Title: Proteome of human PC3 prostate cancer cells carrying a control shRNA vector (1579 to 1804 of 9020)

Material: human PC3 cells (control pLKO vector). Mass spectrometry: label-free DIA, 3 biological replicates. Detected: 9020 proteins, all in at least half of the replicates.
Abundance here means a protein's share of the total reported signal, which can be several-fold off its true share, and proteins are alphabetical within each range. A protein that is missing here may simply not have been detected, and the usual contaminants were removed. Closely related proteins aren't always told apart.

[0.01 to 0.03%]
ACOT1
ACSF2
ACY1
ADI1
AGO2
AGPAT2
ALDH1B1
AP3D1
AP3M1
ARAP1
ARF5
ARFGEF1
ARHGEF7
ARL2
ARMT1
ARPC5L
ATAD1
ATP2B1
ATP5MK
ATP6V1E1
B2M
BTF3L4
CACYBP
CARHSP1
CCN1
CCS
CDK11B
CHLSN
CNP
COPS3
COPS7A
COPS8
COX17
CPSF3
CST3
CTNNBL1
CTSC
DCPS
DDX47
DFFA
DNAJC10
DNAJC3
DNM1L
DSG2
DYNLT3
ECPAS
EMC1
EMC2
EML4
EPS15
ERGIC1
ESYT2
EXOC4
FAHD2A
FARSA
FIS1
FKBP8
FUBP3
GCDH
GET4
GLB1
GLRX
GMPPA
GMPPB
GNL3
GPD1L
GPRC5A
GRN
GSS
GTF2F2
GTPBP4
GYS1
HACD3
HCCS
HEBP2
HEMK2
HSDL2
IDH3G
ISOC1
ITPR3
JMJD6
KIF1B
KIF2A
LAMTOR2
LSM14B
LSM8
MACROD1
MAGED2
MAIP1
MAN2B1
MAP2K1
MAVS
MINDY3
MINPP1
MMS19
MOB1B/MOB1A
MRGBP
MRPL19
MRPS18B
MRPS27
MRPS28
MRPS35
MRPS7
MT-ATP6
MTREX
MTX1
MVD
MYH10
NAA50
NAPG
NASP
NAT10
NAXE
NDUFA10
NDUFA4
NDUFA5
NDUFB1
NDUFS2
NDUFS3
NEDD4L
NNMT
NUMA1
NUP133
NUP153
NUP85
OS9
OTUD6B
OXSR1
PACSIN2
PANK4
PARD3
PARVA
PDCD11
PDIA5
PDXDC1
PEF1
PES1
PFKFB2
PGM2
PMM2
PMPCA
PMVK
POFUT2
POLR1D
POLR2C
PON2
PPM1A
PPP1R12A
PPP2R5E
PRCP
PRKAG1
PRRC2C
PSMG2
PTPN2
RAB22A
RAB3GAP2
RAB5B
RAE1
RALA
RANBP2
RAP1GDS1
RAVER1
RBM12
REEP5
RNF114
RRM1
RRP1
RRP1B
S100A13
SAMHD1
SCARB2
SEC13
SEC22B
SEC23IP
SEC24D
SEPTIN10
SEPTIN6
SF3B6
SLC25A1
SLC25A10
SLC25A13
SMC3
SMN1
SNRPC
SNX2
SON
SP100
SPR
SRPK1
STAU1
STK24
STK39
STXBP3
SYNGR1
TARDBP
TBL2
TBL3
TBRG4
TBXAS1
TCERG1
TCOF1
THOC1
THOC2
TIMM22
TIMM8B
TMEM70
TP53RK
TPP2
TRMT5
TUBB6
U2SURP
UBE2G2
UFL1
UNC45A
VAMP8
VMA21
WDR11
WDR12
YES1
YIPF4
ZFPL1
ZPR1

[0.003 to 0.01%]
ACIN1
BABAM2
EXOC3
MGLL